Slc2a9 – Solute carrier family 2, facilitated glucose transporter member 9 in Mus musculus

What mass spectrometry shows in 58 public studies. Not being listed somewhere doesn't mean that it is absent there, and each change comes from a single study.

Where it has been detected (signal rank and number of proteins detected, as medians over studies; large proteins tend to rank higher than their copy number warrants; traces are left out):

  primary hepatocytes; no. 2500 of 4900 (2 studies, 2000 to 3100)
  liver; no. 2700 of 5700 (46 studies, middle half 2300 to 3100)
  liver-recruited macrophages; no. 2500 of 4600 (1 study)
  hepatocytes; no. 3100 of 7100 (2 studies, 3000 to 3200)
  podocytes; no. 3900 of 7400 (1 study)
  kidney; no. 3800 of 6600 (7 studies, 2600 to 5000)
  IMG microglial cells; no. 5100 of 8100 (1 study)
  brain; no. 6300 of 11000 (1 study)

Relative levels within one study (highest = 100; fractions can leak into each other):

  liver 100, kidney 52, brain 29

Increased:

  p62 S351A knock-in vs p62 wild type, both with hepatocyte Atg7 knockout, in cytoplasmic fraction of livers from 3-month-old C57BL/6 mice: 3-fold
  p62 T352A knock-in vs p62 wild type, both with hepatocyte Atg7 knockout, in cytoplasmic fraction of livers from 3-month-old C57BL/6 mice: 5.6-fold
  IgE and IL-4 vs untreated, in cultured primary mouse mast cells: 1.7-fold (n=4)
  IL-4 and IL-33 vs untreated, in cultured primary mouse mast cells: 1.6-fold (n=4)
  24 h 2D culture of primary hepatocytes vs whole liver, in primary hepatocytes isolated from liver of adult male C57BL/6NTac mice and 2D-cultured vs liver of adult male C57BL/6NTac mice: 3.7-fold (n=8)

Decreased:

  liver-specific Uox knockout vs control, in kidney of mice with hepatocyte-specific Uox deletion and control mice: 1.8-fold (n=6)
  hepatocyte Tsc1 knockout vs wild type, in livers of adult female mice after 24 h fasting: 1.3-fold (n=4)
  hepatocyte Tsc1 knockout with RagA GTP vs wild type, in livers of adult female mice after 24 h fasting: 1.8-fold (n=4)
  Suox knockout vs wild type, in liver of mice: 2-fold (n=5)
  liver-specific Lonp1 knockout vs wild type, in liver of mice: 2.9-fold (n=3)
  hepatocyte-specific Atg7 knockout vs control, in cytoplasmic fraction of livers from 3-month-old C57BL/6 mice: 6.6-fold
  hepatocyte Atg7 knockout with p62 S351A vs control, in cytoplasmic fraction of livers from 3-month-old C57BL/6 mice: 2.2-fold

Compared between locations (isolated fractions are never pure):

  villi vs crypts, both pair-fed, in Mus musculus: 5.7-fold higher (n=7)
  kidney vs brain, in Mus musculus: 1.8-fold higher (n=2)
  liver vs brain, in Mus musculus: 3.4-fold higher (n=2)